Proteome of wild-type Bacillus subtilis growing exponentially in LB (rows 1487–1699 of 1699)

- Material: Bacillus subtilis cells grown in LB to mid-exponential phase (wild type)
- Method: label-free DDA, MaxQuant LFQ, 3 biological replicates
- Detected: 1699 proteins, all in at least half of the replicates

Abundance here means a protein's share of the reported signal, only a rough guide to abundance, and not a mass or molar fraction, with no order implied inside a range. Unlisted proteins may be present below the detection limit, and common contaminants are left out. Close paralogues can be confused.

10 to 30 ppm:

| Gene name | Description |
| --- | --- |
| aadK | Aminoglycoside 6-adenylyltransferase |
| gbsR | HTH-type transcriptional repressor GbsR |
| liaR | Transcriptional regulatory protein LiaR |
| msrB | Peptide methionine sulfoxide reductase MsrB |
| rarA | Replication-associated recombination protein A |
| sigX | ECF RNA polymerase sigma factor SigX |
| uppP | Undecaprenyl-diphosphatase |
| yacP | Uncharacterized protein YacP |
| ybfP | Uncharacterized HTH-type transcriptional regulator YbfP |
| yclM | Aspartokinase 3 |
| yczJ | Uncharacterized protein YczJ |
| ylbF | Regulatory protein YlbF |
| yncE | Uncharacterized protein YncE |
| ytxD | Uncharacterized protein YtxD |
| yuaD | Putative metal-sulfur cluster biosynthesis proteins YuaD |
| yueE | Putative phosphohydrolase YueE |
| yxiE | Universal stress protein YxiE |

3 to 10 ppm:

| Gene | Name |
| --- | --- |
| alsT | Amino-acid carrier protein AlsT |
| arsC | Arsenate reductase |
| artQ | Arginine transport system permease protein ArtQ |
| bacG | NADPH-dependent reductase BacG |
| bceR | Sensory transduction protein BceR |
| bglC | Aryl-phospho-beta-D-glucosidase BglC |
| bmr3 | Multidrug resistance protein 3 |
| bpr | Bacillopeptidase F |
| btr | HTH-type transcriptional activator Btr |
| citR | HTH-type transcriptional regulator CitR |
| clsA | Major cardiolipin synthase ClsA |
| comP | Sensor histidine kinase ComP |
| cutR | HTH-type transcriptional repressor CutR |
| dnaE | DNA polymerase III subunit alpha |
| ecfA | Energy-coupling factor transporter ATP-binding protein EcfA1 |
| epsI | Putative pyruvyl transferase EpsI |
| fadE | Probable acyl-CoA dehydrogenase |
| flhF | Flagellar biosynthesis protein FlhF |
| fosB | Metallothiol transferase FosB |
| galM | Aldose 1-epimerase |
| ganR | HTH-type transcriptional regulator GanR |
| gdpP | Cyclic-di-AMP phosphodiesterase GdpP |
| ggaA | Minor teichoic acid biosynthesis protein GgaA |
| glnL | Transcriptional regulatory protein GlnL |
| gltR | HTH-type transcriptional regulator GltR |
| gluP | Rhomboid protease GluP |
| gntR | Gluconate operon transcriptional repressor |
| gspA | General stress protein A |
| hisB | Imidazoleglycerol-phosphate dehydratase |
| iolJ | 6-phospho-5-dehydro-2-deoxy-D-gluconate aldolase |
| katE | Catalase-2 |
| kdgR | HTH-type transcriptional regulator KdgR |
| kduI | 4-deoxy-L-threo-5-hexosulose-uronate ketol-isomerase |
| kimA | Potassium transporter KimA |
| lctP | L-lactate permease |
| leuB | 3-isopropylmalate dehydrogenase |
| leuC | 3-isopropylmalate dehydratase large subunit |
| liaH | Protein LiaH |
| licA | Lichenan-specific phosphotransferase enzyme IIA component |
| maa | Probable maltose O-acetyltransferase |
| melR | HTH-type transcriptional repressor MelR |
| metE | 5-methyltetrahydropteroyltriglutamate--homocysteine methyltransferase |
| metP | Methionine import system permease protein MetP |
| minJ | Cell division topological determinant MinJ |
| moaB | Molybdenum cofactor biosynthesis protein B |
| mtnB | Methylthioribulose-1-phosphate dehydratase |
| mtnW | 2,3-diketo-5-methylthiopentyl-1-phosphate enolase |
| mtrA | Methylthioribose transporter |
| nagB | Glucosamine-6-phosphate deaminase 1 |
| nagR | HTH-type transcriptional repressor NagR |
| nasF | Uroporphyrinogen-III C-methyltransferase |
| natK | Sensor histidine kinase NatK |
| nrgB | Nitrogen regulatory PII-like protein |
| nsrR | HTH-type transcriptional regulator NsrR |
| ogt | Methylated-DNA--protein-cysteine methyltransferase, constitutive |
| opuCA/opuBA | Glycine betaine/carnitine/choline transport ATP-binding protein OpuCA |
| padR | Negative transcriptional regulator PadR |
| pksN | Polyketide synthase PksN |
| putR | Proline-responsive transcriptional activator PutR |
| rapF | Regulatory protein RapF |
| rbsR | Ribose operon repressor |
| recG | ATP-dependent DNA helicase RecG |
| recO | DNA repair protein RecO |
| recS | Probable ATP-dependent DNA helicase RecS |
| recU | Holliday junction resolvase RecU |
| remB | Extracellular matrix regulatory protein B |
| resA | Thiol-disulfide oxidoreductase ResA |
| sbcD | Nuclease SbcCD subunit D |
| scpA | Segregation and condensation protein A |
| sigI | RNA polymerase sigma factor SigI |
| skfG | Uncharacterized protein SkfG |
| spo0B | Sporulation initiation phosphotransferase B |
| spx | Global transcriptional regulator Spx |
| sumT | Uroporphyrinogen-III C-methyltransferase |
| tagC | Putative major teichoic acid biosynthesis protein C |
| thiL | Thiamine-monophosphate kinase |
| tlpC | Methyl-accepting chemotaxis protein TlpC |
| tnrA | HTH-type transcriptional regulator TnrA |
| tyrS2 | Tyrosine--tRNA ligase 2 |
| uvrC | UvrABC system protein C |
| xerC | Tyrosine recombinase XerC |
| xkdG | Putative prophage capsid protein XkdG |
| xkdK | Phage-like element PBSX protein XkdK |
| xkdM | Phage-like element PBSX protein XkdM |
| xkdN | Phage-like element PBSX protein XkdN |
| yabE | Putative cell wall shaping protein YabE |
| yazB | Uncharacterized HTH-type transcriptional regulator YazB |
| ybfA | Putative HTH-type DNA-binding domain-containing acetyltransferase YbfA |
| ybfG | Uncharacterized protein YbfG |
| ycgL | Uncharacterized protein YcgL |
| ycnC | Uncharacterized HTH-type transcriptional regulator YcnC |
| ycsN | Uncharacterized oxidoreductase YcsN |
| ydbA | Uncharacterized protein YdbA |
| ydbB | Uncharacterized protein YdbB |
| ydbT | UPF0699 transmembrane protein YdbT |
| ydcG | UPF0310 protein YdcG |
| ydcH | Uncharacterized HTH-type transcriptional regulator YdcH |
| ydeN | Putative hydrolase YdeN |
| ydgH | Putative membrane protein YdgH |
| ydhJ | Uncharacterized protein YdhJ |
| yeaD | Uncharacterized protein YeaD |
| yerB | Putative lipoprotein YerB |
| yesE | Uncharacterized protein YesE |
| yfhF | Epimerase family protein YfhF |
| yfiV | Uncharacterized HTH-type transcriptional regulator YfiV |
| yfkJ | Low molecular weight protein-tyrosine-phosphatase YfkJ |
| yfmK | Uncharacterized N-acetyltransferase YfmK |
| ygaD | Putative multidrug export ATP-binding/permease protein YgaD |
| yhaN | Uncharacterized protein YhaN |
| yheN | Putative polysaccharide deacetylase YheN |
| yhfT | Uncharacterized acyl--CoA ligase YhfT |
| yhxA | Uncharacterized aminotransferase YhxA |
| yisP | Farnesyl diphosphate phosphatase YisP |
| yisX | Uncharacterized protein YisX |
| yitY | Uncharacterized FAD-linked oxidoreductase YitY |
| yjbC | Putative acetyltransferase YjbC |
| yjbO | Uncharacterized RNA pseudouridine synthase YjbO |
| yjcP | Uncharacterized protein YjcP |
| yjiC | NDP-glycosyltransferase YjiC |
| yjkB | Putative ABC transporter ATP-binding protein YjkB |
| yjzI/yoyH | Uncharacterized protein YjzI |
| yknZ | Uncharacterized ABC transporter permease YknZ |
| ykyB | Uncharacterized protein YkyB |
| ylaI | Uncharacterized protein YlaI |
| ymcA | Uncharacterized protein YmcA |
| yoaE | Probable oxidoreductase YoaE |
| yoaH | Putative methyl-accepting chemotaxis protein YoaH |
| yobT | Uncharacterized protein YobT |
| yojK | Uncharacterized UDP-glucosyltransferase YojK |
| yokD | SPbeta prophage-derived aminoglycoside N(3')-acetyltransferase-like protein YokD |
| yokI | Toxin YokI |
| yokJ | Immunity protein YokJ |
| yolB | SPbeta prophage-derived uncharacterized protein YolB |
| yomJ | SPbeta prophage-derived uncharacterized membrane protein YomJ |
| yoyC | Uncharacterized protein YoyC |
| yozI | Uncharacterized protein YozI |
| ypbS | Uncharacterized protein YpbS |
| ypfA | Uncharacterized protein YpfA |
| ypiP | Uncharacterized protein YpiP |
| ypkP | Uncharacterized protein YpkP |
| yprB | Uncharacterized protein YprB |
| yqcG | Toxin YqcG |
| yqcK | Probable trivalent organoarsenical cleaving enzyme |
| yqiK | Uncharacterized protein YqiK |
| yqjA | Uncharacterized protein YqjA |
| yqjP | Probable metallo-hydrolase YqjP |
| yrdA | Uncharacterized protein YrdA |
| yrzL | UPF0297 protein YrzL |
| ytrP | Uncharacterized protein YtrP |
| yueB | ESX secretion system protein YueB |
| yuiH | Uncharacterized oxidoreductase YuiH |
| yukC | ESX secretion system protein YukC |
| yulB | Uncharacterized HTH-type transcriptional regulator YulB |
| yuzD | Putative disulfide oxidoreductase YuzD |
| yvgK | Uncharacterized protein YvgK |
| yvkB | Uncharacterized HTH-type transcriptional regulator YvkB |
| yvsH | Putative arginine/ornithine antiporter |
| ywbI | Uncharacterized HTH-type transcriptional regulator YwbI |
| ywcH | Uncharacterized protein YwcH |
| ywgA | Uncharacterized protein YwgA |
| ywoF | Uncharacterized protein YwoF |
| ywqD | Tyrosine-protein kinase YwqD |
| ywqF | UDP-glucose 6-dehydrogenase YwqF |
| ywqJ | Toxin YwqJ |
| ywrC | Uncharacterized HTH-type transcriptional regulator YwrC |
| yxeO | Probable amino-acid import ATP-binding protein YxeO |
| yxeQ | Uncharacterized protein YxeQ |
| yxiJ | Uncharacterized protein YxiJ |
| yxjO | Uncharacterized HTH-type transcriptional regulator YxjO |
| yxkH | Putative polysaccharide deacetylase YxkH |
| yxkI | Putative membrane metalloprotease YxkI |
| yycJ | Exodeoxyribonuclease YycJ |
| yydI | Probable peptide export ATP-binding protein YydI |
| yyzM | Uncharacterized protein YyzM |

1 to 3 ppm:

| Gene | Description |
| --- | --- |
| cdaR | CdaA regulatory protein CdaR |
| dhaS | Putative aldehyde dehydrogenase DhaS |
| fdhD | Sulfur carrier protein FdhD |
| kduD | 2-dehydro-3-deoxy-D-gluconate 5-dehydrogenase |
| kipR | HTH-type transcriptional regulator KipR |
| mhqD | Putative hydrolase MhqD |
| nth | Endonuclease III |
| rodA | Peptidoglycan glycosyltransferase RodA |
| sigD | RNA polymerase sigma-D factor |
| sirC | Precorrin-2 dehydrogenase |
| ybgG | Homocysteine S-methyltransferase YbgG |
| ycgJ | Uncharacterized methyltransferase YcgJ |
| yclK | Sensor histidine kinase YclK |
| ydfI | Transcriptional regulatory protein YdfI |
| yfjQ | Putative metal ion transporter YfjQ |
| yhcA | Uncharacterized MFS-type transporter YhcA |
| ypeP | Uncharacterized protein YpeP |
| yqjQ | Uncharacterized oxidoreductase YqjQ |
| yrbC | Probable transcriptional regulatory protein YrbC |

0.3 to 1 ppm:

| Symbol | Name |
| --- | --- |
| fatR | HTH-type transcriptional repressor FatR |
| yugU | UPF0047 protein YugU |

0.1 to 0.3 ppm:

| Gene name | Protein name |
| --- | --- |
| gutR | Transcription activator GutR |